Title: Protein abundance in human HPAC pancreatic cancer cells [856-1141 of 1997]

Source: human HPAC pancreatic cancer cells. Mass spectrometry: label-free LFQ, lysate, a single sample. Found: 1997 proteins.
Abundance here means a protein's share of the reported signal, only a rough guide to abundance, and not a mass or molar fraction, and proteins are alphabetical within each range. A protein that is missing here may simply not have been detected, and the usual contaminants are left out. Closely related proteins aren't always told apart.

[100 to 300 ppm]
  ACAA1 [P09110]
  ACSL3 [O95573]
  AKR1C3 [P42330]
  ATP5PB [P24539]
  CAV1/CAV3 [Q03135]
  CD55 [P08174]
  COPE [O14579]
  COX6B1 [P14854]
  CPNE3/CPNE8/CPNE5/… [O75131]
  CYRIB/CYRIA [Q9NUQ9]
  DBNL [Q9UJU6]
  DDT/DDTL [P30046]
  EIF3H [O15372]
  ERP44 [Q9BS26]
  ETHE1 [O95571]
  FAM136A [Q96C01]
  FBP1 [P09467]
  GFUS [Q13630]
  GGCT [O75223]
  GNAS [P63092]
  H2AZ2/H2AZ1 [Q71UI9]
  IPO9 [Q96P70]
  KPNA4 [O00629]
  MANF [P55145]
  MCM4/MCM8 [P33991]
  MT2A/MT1G/MT1H/… [P02795]
  NDUFS1 [P28331]
  NT5C2 [P49902]
  PFDN5 [Q99471]
  RBM8A [Q9Y5S9]
  REXO2 [Q9Y3B8]
  RSL1D1 [O76021]
  RTN4 [Q9NQC3]
  S100A2 [P29034]
  SEC13 [P55735]
  SRP72 [O76094]
  TWF1 [Q12792]
  TXNDC17 [Q9BRA2]
  VAT1 [Q99536]

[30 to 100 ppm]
  A1BG [P04217]
  ABRACL [Q9P1F3]
  ACAT1 [P24752]
  ACIN1 [Q9UKV3]
  ACP1 [P24666]
  ADSL [P30566]
  AHCYL1/AHCYL2 [O43865]
  AIFM1 [O95831]
  AIMP2 [Q13155]
  ALDH18A1 [P54886]
  ANP32E [Q9BTT0]
  AP1B1 [Q10567]
  API5 [Q9BZZ5]
  APMAP [Q9HDC9]
  ARL8B [Q9NVJ2]
  ASAH1 [Q13510]
  ASPH [Q12797]
  ATP1B1 [P05026]
  ATP5PF [P18859]
  ATP6V1A [P38606]
  ATXN10 [Q9UBB4]
  BAIAP2L1 [Q9UHR4]
  BCAM [P50895]
  BCLAF1 [Q9NYF8]
  BZW2 [Q9Y6E2]
  CAMK2D [Q13557]
  CAVIN1 [Q6NZI2]
  CBR1 [P16152]
  CBX5 [P45973]
  CCAR2 [Q8N163]
  CD47 [Q08722]
  CDV3 [Q9UKY7]
  CHCHD3 [Q9NX63]
  CHORDC1 [Q9UHD1]
  CKAP4 [Q07065]
  CLTB [P09497]
  CNBP [P62633]
  COPS4 [Q9BT78]
  COPZ1 [P61923]
  CORO1C [Q9ULV4]
  COX4I1 [P13073]
  COX5B [P10606]
  CPNE1 [Q99829]
  CRIP1 [P50238]
  CSDE1 [O75534]
  CSNK2A1/CSNK2A3 [P68400]
  CSRP1 [P21291]
  CST1 [P01037]
  CTBP1 [Q13363]
  CYB5B [O43169]
  CYC1 [P08574]
  CYFIP1/CYFIP2 [Q7L576]
  CYP2S1 [Q96SQ9]
  DAZAP1 [Q96EP5]
  DCTN1 [Q14203]
  DDX18 [Q9NVP1]
  DDX21 [Q9NR30]
  DDX6 [P26196]
  DKC1 [O60832]
  DLAT [P10515]
  DNAJA1 [P31689]
  DNAJA2 [O60884]
  DNAJC8 [O75937]
  DNAJC9 [Q8WXX5]
  DNM1L [O00429]
  DPY30 [Q9C005]
  DUT [P33316]
  DYNLRB1/DYNLRB2 [Q9NP97]
  EBNA1BP2 [Q99848]
  EDF1 [O60869]
  EEF1A2 [Q05639]
  EEF1E1 [O43324]
  EGFR/ERBB2 [P00533]
  EIF1AX/EIF1AY [P47813]
  EIF3G [O75821]
  EIF3K [Q9UBQ5]
  EIF4G2 [P78344]
  EIF5B [O60841]
  EML2 [O95834]
  EML4 [Q9HC35]
  ESRP1/ESRP2 [Q6NXG1]
  F11R [Q9Y624]
  FAM120A/FAM120A2P [Q9NZB2]
  FAM98B [Q52LJ0]
  FLOT1 [O75955]
  FUBP3 [Q96I24]
  FXR1 [P51114]
  GALE [Q14376]
  GCLC [P48506]
  GMFB [P60983]
  GOLPH3 [Q9H4A6]
  GORASP2 [Q9H8Y8]
  GRPEL1 [Q9HAV7]
  H1-0 [P07305]
  HDAC1 [Q13547]
  HEBP1 [Q9NRV9]
  HMGB3 [O15347]
  HMGCS1/HMGCS2 [Q01581]
  HNRNPH2 [P55795]
  HSDL2 [Q6YN16]
  IL18 [Q14116]
  IPO4 [Q8TEX9]
  ISG15 [P05161]
  JPT1 [Q9UK76]
  JPT2 [Q9H910]
  KLC1 [Q07866]
  KTN1/MARF1 [Q86UP2]
  LAD1 [O00515]
  LGMN [Q99538]
  LMAN1 [P49257]
  LRRC40 [Q9H9A6]
  LRRC47 [Q8N1G4]
  LRRC59 [Q96AG4]
  LYPLA2 [O95372]
  MAGOHB [Q96A72]
  MAP2K1 [Q02750]
  MAPK1 [P28482]
  MARCKSL1 [P49006]
  MAT2B [Q9NZL9]
  MBNL1 [Q9NR56]
  METAP1 [P53582]
  MRPL12 [P52815]
  MSH2 [P43246]
  MT-CO2 [P00403]
  MTHFD1L [Q6UB35]
  MTHFD2 [P13995]
  NAA15/NAA16 [Q9BXJ9]
  NADK2 [Q4G0N4]
  NAPA/NAPB [P54920]
  NDUFA5 [Q16718]
  NDUFS3 [O75489]
  NEDD8 [Q15843]
  NIPSNAP1 [Q9BPW8]
  NME1 [P15531]
  NOLC1 [Q14978]
  NSF [P46459]
  NUCB1 [Q02818]
  NUCKS1 [Q9H1E3]
  NUDCD1 [Q96RS6]
  NUDT4 [Q9NZJ9]
  NUDT5 [Q9UKK9]
  NUP155 [O75694]
  NUP93 [Q8N1F7]
  OGDH/OGDHL [Q02218]
  PAFAH1B1 [P43034]
  PAFAH1B2 [P68402]
  PAIP1 [Q9H074]
  PDAP1 [Q13442]
  PDCD5 [O14737]
  PDHA1/PDHA2 [P08559]
  PFDN2 [Q9UHV9]
  PGLS [O95336]
  PGM2 [Q96G03]
  PGM2L1 [Q6PCE3]
  PHF5A [Q7RTV0]
  PITPNB [P48739]
  PITRM1 [Q5JRX3]
  PKP2 [Q99959]
  POLB [P06746]
  PPME1 [Q9Y570]
  PPP1CB [P62140]
  PPP2R2A/PPP2R2B/PPP2R2C [P63151]
  PPP3R1 [P63098]
  PRDX4 [Q13162]
  PRKAR2A [P13861]
  PRMT5 [O14744]
  PRPS1 [P60891]
  PSMD12 [O00232]
  PSMD7 [P51665]
  PSMD8 [P48556]
  PTMS [P20962]
  RAB1B/RAB1C [Q9H0U4]
  RAB5C [P51148]
  RANBP2/RGPD3/RGPD4/… [P49792]
  RCN2 [Q14257]
  RHOC [P08134]
  ROCK2 [O75116]
  RPA1 [P27694]
  RPL14 [P50914]
  RPRD1B [Q9NQG5]
  RPS15 [P62841]
  RRBP1 [Q9P2E9]
  S100A14 [Q9HCY8]
  SDCBP [O00560]
  SEC22B [O75396]
  SEC23A [Q15436]
  SEC31A [O94979]
  SGPL1 [O95470]
  SLC25A1 [P53007]
  SLC7A5/SLC7A7/SLC7A6 [Q01650]
  SLIRP [Q9GZT3]
  SMC1A [Q14683]
  SMS [P52788]
  SNRPB2 [P08579]
  SNRPC [P09234]
  SNRPG/SNRPGP15 [P62308]
  SNX1 [Q13596]
  SNX2 [O60749]
  SPINT1 [O43278]
  SPINT2 [O43291]
  SPR [P35270]
  SQSTM1 [Q13501]
  SRM [P19623]
  SRP68 [Q9UHB9]
  SRRM2 [Q9UQ35]
  STK39 [Q9UEW8]
  SUCLG1 [P53597]
  SUCLG2 [Q96I99]
  SUMO1/SUMO1P1 [P63165]
  SYNGR2 [O43760]
  TAF15 [Q92804]
  TBCB [Q99426]
  TCOF1 [Q13428]
  TFRC/TFR2 [P02786]
  TIMP3 [P35625]
  TM9SF2 [Q99805]
  TM9SF3 [Q9HD45]
  TMED10 [P49755]
  TMED9 [Q9BVK6]
  TNKS1BP1 [Q9C0C2]
  TOMM40 [O96008]
  TOMM70 [O94826]
  TPM1 [P09493]
  TPM2 [P07951]
  TPR [P12270]
  TSN [Q15631]
  TSPO [P30536]
  TUBA4A [P68366]
  TWF2/TLR9 [Q6IBS0]
  TXNDC12 [O95881]
  TXNL1 [O43396]
  UBAP2L [Q14157]
  UBE2I [P63279]
  UBE2M [P61081]
  UBQLN1 [Q9UMX0]
  UBR4 [Q5T4S7]
  UCHL3 [P15374]
  UPF1 [Q92900]
  UQCRB [P14927]
  UQCRFS1/UQCRFS1P1 [P47985]
  UQCRH/UQCRHL [P07919]
  VAMP3 [Q15836]
  VBP1 [P61758]
  VPS26A [O75436]
  XRN2 [Q9H0D6]
  YAP1 [P46937]
  YBX3 [P16989]